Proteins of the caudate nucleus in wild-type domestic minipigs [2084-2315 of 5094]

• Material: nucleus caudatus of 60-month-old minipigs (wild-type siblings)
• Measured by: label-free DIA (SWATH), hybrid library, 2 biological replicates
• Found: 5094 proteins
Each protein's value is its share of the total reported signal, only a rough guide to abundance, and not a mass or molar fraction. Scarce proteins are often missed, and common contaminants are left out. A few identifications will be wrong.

• PRKRA (Interferon-inducible double-stranded RNA-dependent protein kinase activator A)	38 ppm
• SPARCL1 (SPARC)	38 ppm
• KIAA0513 (KIAA0513)	38 ppm
• GGA3 (Golgi associated, gamma adaptin ear containing, ARF binding protein 3)	38 ppm
• RABL6 (RAB, member RAS onco family like 6)	38 ppm
• STMN2 (Stathmin)	38 ppm
• PHKB (Phosphorylase b kinase regulatory subunit)	38 ppm
• ISG15 (Ubiquitin-like protein ISG15)	38 ppm
• LOC110257945 (Neuronal membrane glycoprotein M6-b)	37 ppm
• SEC23IP (SEC23-interacting protein)	37 ppm
• MGST3 (Glutathione S-transferase 3, mitochondrial)	37 ppm
• NSDHL (Sterol-4-alpha-carboxylate 3-dehydrogenase, decarboxylating)	37 ppm
• PPP1CC (Serine/threonine-protein phosphatase)	37 ppm
• MICAL3 (F-actin monooxygenase)	37 ppm
• MMS19 (MMS19 nucleotide excision repair protein)	37 ppm
• TBC1D15 (TBC1 domain family member 15)	37 ppm
• MT-CO1 (Cytochrome c oxidase subunit 1)	37 ppm
• KRAS (small monomeric GTPase)	37 ppm
• RAB22A (RAB22A, member RAS oncogene family)	37 ppm
• ACADM (Medium-chain specific acyl-CoA dehydrogenase, mitochondrial)	37 ppm
• MARK1 (Serine/threonine-protein kinase MARK1)	37 ppm
• LYPLA2 (palmitoyl-protein hydrolase)	37 ppm
• USP46 (Ubiquitin carboxyl-terminal hydrolase 46)	37 ppm
• GABRB2 (Gamma-aminobutyric acid type A receptor subunit beta2)	37 ppm
• DCX (Doublecortin)	37 ppm
• MTOR (Serine/threonine-protein kinase mTOR)	37 ppm
• XPOT (Exportin-T)	37 ppm
• PRKAG2 (Protein kinase AMP-activated non-catalytic subunit gamma 2)	37 ppm
• ABHD12 (Lysophosphatidylserine lipase ABHD12)	37 ppm
• RPL21 (Large ribosomal subunit protein eL21)	37 ppm
• CMTM5 (CKLF like MARVEL transmembrane domain containing 5)	37 ppm
• SNRPD2 (Small nuclear ribonucleoprotein Sm D2)	37 ppm
• KATNB1 (Katanin p80 WD40 repeat-containing subunit B1)	37 ppm
• RSU1 (Ras suppressor protein 1)	37 ppm
• MTMR2 (Phosphatidylinositol-3,5-bisphosphate 3-phosphatase MTMR2)	37 ppm
• ISOC2 (Isochorismatase domain containing 2)	37 ppm
• PEX5 (Peroxisomal targeting signal 1 receptor)	37 ppm
• CAPRIN1 (Caprin-1 isoform 1)	36 ppm
• RHOC (Ras homolog family member C)	36 ppm
• CAMKK2 (calcium/calmodulin-dependent protein kinase)	36 ppm
• SCRN3 (Secernin 3)	36 ppm
• PELO (Protein pelota homolog)	36 ppm
• EIF6 (Eukaryotic translation initiation factor 6)	36 ppm
• NCKIPSD (NCK interacting protein with SH3 domain)	36 ppm
• EDF1 (Endothelial differentiation-related factor 1)	36 ppm
• TRIM36 (RING-type E3 ubiquitin transferase)	36 ppm
• STRN3 (Striatin-3)	36 ppm
• TMEM126A (Transmembrane protein 126A)	36 ppm
• SUMO2 (Small ubiquitin-related modifier 2)	36 ppm
• MYDGF (Myeloid derived growth factor)	36 ppm
• EMD (Emerin)	36 ppm
• SRSF7 (Serine/arginine-rich splicing factor 7)	36 ppm
• EIF3L (Eukaryotic translation initiation factor 3 subunit L)	36 ppm
• PFDN6 (Prefoldin subunit 6)	36 ppm
• NID1 (Nidogen 1)	36 ppm
• WASHC5 (WASH complex subunit 5)	36 ppm
• SCFD2 (Sec1 family domain containing 2)	36 ppm
• MTMR9 (Myotubularin-related protein 9)	36 ppm
• I3LLX3	36 ppm
• SCFD1 (Sec1 family domain-containing protein 1)	36 ppm
• TMED10 (Transmembrane emp24 domain-containing protein 10)	36 ppm
• STAM (Signal transducing adaptor molecule)	35 ppm
• PLCH2 (Phosphoinositide phospholipase C)	35 ppm
• ASAP1 (ArfGAP with SH3 domain, ankyrin repeat and PH domain 1)	35 ppm
• DGKH (Diacylglycerol kinase)	35 ppm
• PFDN2 (Prefoldin subunit 2)	35 ppm
• A0A8W4FCJ8 (Large ribosomal subunit protein P1)	35 ppm
• ITGB8 (Integrin beta)	35 ppm
• ERP44 (Endoplasmic reticulum resident protein 44)	35 ppm
• MAN2B1 (Alpha-mannosidase)	35 ppm
• WDFY3 (WD repeat and FYVE domain-containing protein 3)	35 ppm
• PCYOX1L (Prenylcysteine oxidase 1 like)	35 ppm
• RAB4A (Ras-related protein Rab-4)	35 ppm
• TBCE (Tubulin-specific chaperone E)	35 ppm
• NUTF2 (Nuclear transport factor 2)	35 ppm
• CPT2 (Carnitine O-palmitoyltransferase 2, mitochondrial)	35 ppm
• ITPKA (Kinase)	35 ppm
• GCN1 (Stalled ribosome sensor GCN1)	35 ppm
• DTYMK (Thymidylate kinase)	35 ppm
• CELF2 (CUGBP Elav-like family member 2)	35 ppm
• PDCD10 (Programmed cell death protein 10)	35 ppm
• TIMM8A (Mitochondrial import inner membrane translocase subunit)	35 ppm
• COA3 (Cytochrome c oxidase assembly factor 3)	35 ppm
• KIFBP (KIF-binding protein)	35 ppm
• PPP1R2 (Protein phosphatase 1 regulatory inhibitor subunit 2)	35 ppm
• A0A8W4FQG7	34 ppm
• H2AZ2 (Histone H2A)	34 ppm
• DENR (Density-regulated protein)	34 ppm
• HECW2 (HECT-type E3 ubiquitin transferase)	34 ppm
• ATL2 (Atlastin GTPase 2)	34 ppm
• SLC25A23 (Mitochondrial adenyl nucleotide antiporter SLC25A23)	34 ppm
• SLC16A1 (Monocarboxylate transporter 1)	34 ppm
• GRPEL1 (GrpE protein homolog)	34 ppm
• CPM (Carboxypeptidase M)	34 ppm
• DHX15 (ATP-dependent RNA helicase DHX15)	34 ppm
• OSBPL8 (Oxysterol-binding protein)	34 ppm
• OGFR (Opioid growth factor receptor)	34 ppm
• PMPCB (Mitochondrial-processing peptidase subunit beta)	34 ppm
• MBOAT7 (Leukocyte receptor cluster member 4)	34 ppm
• RPL36 (60S ribosomal protein L36)	34 ppm
• AGTPBP1 (Cytosolic carboxypeptidase 1)	34 ppm
• RBM4B (RNA-binding protein 4B)	34 ppm
• NOS1 (Nitric oxide synthase)	34 ppm
• NUDT4 (diphosphoinositol-polyphosphate diphosphatase)	34 ppm
• PRKAA1 (5'-AMP-activated protein kinase catalytic subunit alpha-1)	34 ppm
• PTGES2 (Prostaglandin E synthase 2)	34 ppm
• TEX2 (Testis expressed 2)	34 ppm
• UROD (Uroporphyrinogen decarboxylase)	34 ppm
• CUL4B (Cullin-4B)	34 ppm
• LAMTOR1 (Ragulator complex protein LAMTOR1)	34 ppm
• GCLM (Glutamate--cysteine ligase regulatory subunit)	34 ppm
• SGSM1 (Small G protein signaling modulator 1)	34 ppm
• RPS10 (Small ribosomal subunit protein eS10)	34 ppm
• ASTN1 (Astrotactin 1)	34 ppm
• PPA2 (inorganic diphosphatase)	34 ppm
• CCNY (Cyclin Y)	34 ppm
• CYLD (Ubiquitin carboxyl-terminal hydrolase CYLD)	34 ppm
• PPM1B (Protein phosphatase 1B)	34 ppm
• NRN1 (Neuritin 1)	34 ppm
• GAK (Cyclin-G-associated kinase)	34 ppm
• H1-10 (H1.10 linker histone)	33 ppm
• SSB (Lupus La protein)	33 ppm
• FBXO3 (F-box only protein 3)	33 ppm
• A0A5G2QMR4	33 ppm
• BRSK2 (BR serine/threonine kinase 2)	33 ppm
• DMXL1 (Dmx like 1)	33 ppm
• FUBP1 (Far upstream element-binding protein 1)	33 ppm
• HPDL (4-hydroxyphenylpyruvate dioxygenase)	33 ppm
• A0A5G2R4W1	33 ppm
• NUDT2 (Bis(5'-nucleosyl)-tetraphosphatase [asymmetrical])	33 ppm
• SF3B3 (Splicing factor 3B subunit 3)	33 ppm
• COPS7A (COP9 signalosome subunit 7A)	33 ppm
• GCDH (Glutaryl-CoA dehydrogenase, mitochondrial)	33 ppm
• PSME2 (Proteasome activator complex subunit 2)	33 ppm
• PGM5 (Phosphoglucomutase 5)	33 ppm
• ENOSF1 (Mitochondrial enolase superfamily member 1)	33 ppm
• UBE2V2 (Ubiquitin conjugating enzyme E2 V2)	33 ppm
• CHKB (Ethanolamine kinase)	33 ppm
• VPS16 (Vacuolar protein sorting-associated protein 16 homolog)	33 ppm
• RPL24 (Large ribosomal subunit protein eL24)	33 ppm
• CSK (Tyrosine-protein kinase)	33 ppm
• TPR (Nucleoprotein TPR)	33 ppm
• TRAPPC10 (Trafficking protein particle complex subunit 10)	33 ppm
• RDH14 (Retinol dehydrogenase 14)	33 ppm
• NIPSNAP3B (Nipsnap homolog 3B)	33 ppm
• EXOC4 (Exocyst complex component Sec8)	33 ppm
• GABRA1 (Gamma-aminobutyric acid receptor subunit alpha-1)	33 ppm
• LOC100153094 (glutathione transferase)	33 ppm
• PDAP1 (PDGFA associated protein 1)	33 ppm
• GMPR (GMP reductase)	33 ppm
• SPRYD4 (SPRY domain-containing protein 4)	32 ppm
• DHRS4 (Dehydrogenase/reductase SDR family member 4)	32 ppm
• HACD2 (Very-long-chain (3R)-3-hydroxyacyl-CoA dehydratase)	32 ppm
• IMPDH1 (Inosine-5'-monophosphate dehydrogenase)	32 ppm
• SNRNP200 (U5 small nuclear ribonucleoprotein 200 kDa helicase)	32 ppm
• UBQLN2 (Ubiquilin 2)	32 ppm
• DMAC2L (ATP synthase subunit s, mitochondrial)	32 ppm
• DAD1 (Dolichyl-diphosphooligosaccharide--protein glycosyltransferase subunit DAD1)	32 ppm
• MROH1 (Maestro heat like repeat family member 1)	32 ppm
• RAB8A (small monomeric GTPase)	32 ppm
• MOBKL3 (MOB-like protein phocein)	32 ppm
• GOLGB1 (Golgin B1)	32 ppm
• ENOPH1 (Enolase-phosphatase E1)	32 ppm
• UBE2Z (Ubiquitin-conjugating enzyme E2 Z)	32 ppm
• CMTM4 (CKLF like MARVEL transmembrane domain containing 4)	32 ppm
• CACNB1 (Voltage-dependent L-type calcium channel subunit beta-1)	32 ppm
• DGKI (Diacylglycerol kinase)	32 ppm
• CAMKK1 (calcium/calmodulin-dependent protein kinase)	32 ppm
• ELMO1 (Engulfment and cell motility 1)	32 ppm
• DDO (D-aspartate oxidase)	32 ppm
• ADISSP (Adipose-secreted signaling protein)	32 ppm
• ARF4 (ADP-ribosylation factor)	32 ppm
• APEX1 (DNA repair nuclease/redox regulator APEX1)	32 ppm
• FABP5 (Fatty acid binding protein 5)	32 ppm
• SNRPD3 (Small nuclear ribonucleoprotein Sm D3)	32 ppm
• ERLIN2 (Erlin)	32 ppm
• PHAF1 (Phagosome assembly factor 1)	32 ppm
• AARSD1 (Alanyl-tRNA editing protein Aarsd1)	32 ppm
• WASHC1 (WASH complex subunit 1)	32 ppm
• MAGI2 (Membrane-associated guanylate kinase, WW and PDZ domain-containing protein 2)	32 ppm
• UFC1 (Ubiquitin-fold modifier-conjugating enzyme 1)	32 ppm
• FBXO6 (F-box protein 6)	32 ppm
• SAFB2 (Scaffold attachment factor B2)	31 ppm
• CARHSP1 (Calcium regulated heat stable protein 1)	31 ppm
• TNPO3 (Transportin 3)	31 ppm
• HMBS (Porphobilinogen deaminase)	31 ppm
• PLCB3 (1-phosphatidylinositol 4,5-bisphosphate phosphodiesterase)	31 ppm
• GPC1 (Glypican-1)	31 ppm
• EIF1B (Eukaryotic translation initiation factor 1b)	31 ppm
• CISD2 (CDGSH iron-sulfur domain-containing protein 2)	31 ppm
• A0A8W4FNF1 (Tankyrase 1-binding protein C-terminal domain-containing protein)	31 ppm
• HINT3 (Adenosine 5'-monophosphoramidase HINT3)	31 ppm
• UFL1 (E3 UFM1-protein ligase 1)	31 ppm
• SYT2 (Synaptotagmin)	31 ppm
• TBC1D10B (TBC1 domain family member 10B)	31 ppm
• CTTNBP2 (Cortactin-binding protein 2)	31 ppm
• AMER2 (APC membrane recruitment protein 2)	31 ppm
• CRACDL (CRACD like)	31 ppm
• TANC2 (Tetratricopeptide repeat, ankyrin repeat and coiled-coil containing 2)	31 ppm
• MECP2 (Methyl-CpG-binding protein 2)	31 ppm
• ELP1 (Elongator complex protein 1)	31 ppm
• OXCT1 (Succinyl-CoA:3-ketoacid coenzyme A transferase 1, mitochondrial)	31 ppm
• PRPSAP2 (Phosphoribosyl pyrophosphate synthase-associated protein 2)	31 ppm
• ITM2C (Integral membrane protein 2C)	31 ppm
• A0A287B522 (Laminin G domain-containing protein)	31 ppm
• NFS1 (Cysteine desulfurase)	31 ppm
• TESC (Calcineurin B homologous protein 3)	31 ppm
• CXHXorf38 (Chromosome X CXorf38 homolog)	31 ppm
• UBE3A (Ubiquitin-protein ligase E3A)	31 ppm
• COX7A1 (Cytochrome c oxidase subunit 7A1, mitochondrial)	31 ppm
• COASY (Bifunctional coenzyme A synthase)	31 ppm
• SAE1 (SUMO-activating enzyme subunit 1)	31 ppm
• PDLIM4 (PDZ and LIM domain protein 4)	31 ppm
• HLCS (Holocarboxylase synthetase)	31 ppm
• FAM177A1 (Family with sequence similarity 177 member A1)	31 ppm
• SSBP1 (Single-stranded DNA-binding protein)	31 ppm
• SIPA1 (Signal-induced proliferation-associated protein 1)	31 ppm
• STXBP5L (Syntaxin-binding protein 5-like)	31 ppm
• DNAJC13 (DnaJ heat shock protein family (Hsp40) member C13)	31 ppm
• UBE4A (Ubiquitin conjugation factor E4)	31 ppm
• TACC1 (Transforming acidic coiled-coil-containing protein 1 isoform 10)	31 ppm
• ARVCF (ARVCF delta catenin family member)	31 ppm
• NMT1 (Glycylpeptide N-tetradecanoyltransferase)	30 ppm
• EPN2 (Epsin 2)	30 ppm
• GK (glycerol kinase)	30 ppm
• MYRIP (Myosin VIIA and Rab interacting protein)	30 ppm
• A0A8W4FH30 (Large ribosomal subunit protein P1)	30 ppm
• IAH1 (Isoamyl acetate-hydrolyzing esterase 1 homolog)	30 ppm
• CACHD1 (VWFA and cache domain-containing protein 1)	30 ppm
• AJM1 (Apical junction component 1 homolog)	30 ppm
• NPC1 (NPC intracellular cholesterol transporter 1)	30 ppm
• RAB27B (small monomeric GTPase)	30 ppm